Title: Polar metabolites of the urinary bladder in young adult female C57BL/6 mice

Bladders were taken from 3-month-old female C57BL/6NCrl mice, snap frozen and extracted with cold methanol and water. The extracts were measured with a targeted triple-quadrupole LC-MS/MS panel of a few hundred small polar metabolites in negative ion mode. This panel favours acids, nucleotides and sugar phosphates, so compounds that ionize poorly in this mode are under-represented. The samples come from a multi-organ study of how metabolism changes with age in male and female mice.

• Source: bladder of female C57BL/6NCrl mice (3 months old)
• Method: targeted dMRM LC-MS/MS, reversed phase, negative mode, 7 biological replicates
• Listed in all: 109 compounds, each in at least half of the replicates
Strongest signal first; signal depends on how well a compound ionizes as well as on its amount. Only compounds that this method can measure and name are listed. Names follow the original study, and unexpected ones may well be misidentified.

Malic acid; Taurine; Glutathione; Glycerol 3-phosphate; AMP or dGMP; Citric acid or Isocitric acid; Glutathione disulfide; Glutamic acid; Succinic acid; Citramalic acid or 2-Hydroxyglutaric acid; UMP; UDP-glucose or UDP-galactose; Aspartic acid; Uric acid; NAD+; Aconitic acid.
Phenylpyruvic acid; Lactic acid; Pantothenic acid; myo-Inositol; UDP-N-acetylglucosamine; Uridine; 2-Oxoglutaric acid; Creatine; CMP; 2-Phosphoglyceric acid; IMP; Hypoxanthine; 3-Hydroxybutyric acid; Phenylalanine; dGDP or ADP; Phosphoethanolamine.
Malonic acid; Sedoheptulose 7-phosphate; N-Acetylglutamic acid; Xanthine; Taurocholic acid; Tryptophan; Homocitric acid; Salicyluric acid; Dihydroxyacetone phosphate; 4-Hydroxyphenylpyruvic acid; Phosphoenolpyruvic acid; Methionine; Tyrosine; Glutamine; Xanthosine; Salicylic acid.
4-Pyridoxic acid; 5'-Methylthioadenosine; Threonine; Sphinganine; Allantoin; 4-Hydroxybenzoic acid; 2,3-Dihydroxybenzoic acid; Carbamoylaspartic acid; Orotic acid; Uracil; cAMP; gamma-Glutamylcysteine; Carnitine; Adipic acid or Methylglutaric acid or 2,2-Dimethylsuccinic acid; Fructose 1,6-bisphosphate; IDP.
Serine; Guanine; Thiamine; 2-Deoxyribose; Quinolinic acid; S-Adenosylhomocysteine; Riboflavin; Pyruvic acid; Glyceric acid; Adenine; Mannose or Sorbose; Creatinine; Citrulline; FAD; CDP; Maleic acid.
Asparagine; Deoxyuridine; 3-Hydroxyphenylacetic acid; Histidine; 5-Hydroxyindoleacetic acid; Pyridoxal 5'-phosphate; 5-Phosphomevalonic acid; 2,3-Dihydroxyisovaleric acid; NADP+; Vanillic acid; 4-Hydroxyglutamic acid; Indoleacetic acid; Lipoamide; Arginine; Argininosuccinic acid; Kynurenine.
Pyridoxal; 6-Hydroxynicotinic acid; Leucine or Isoleucine; trans-4-Hydroxyproline; Cytidine; Thymine; GDP; 3-Hydroxyanthranilic acid; Guanosine; Dihydroorotic acid; Proline; Nicotinic acid; Phosphocreatine.

Malic acid, taurine and glutathione give the strongest signals, with other TCA-cycle acids such as citrate or isocitrate and succinate close behind. Because whole bladders were collected, some residual urine may contribute, which could explain the relatively high uric acid. Signal intensity in a targeted panel depends on each compound's response, so ranks between different metabolites are only a rough guide to abundance.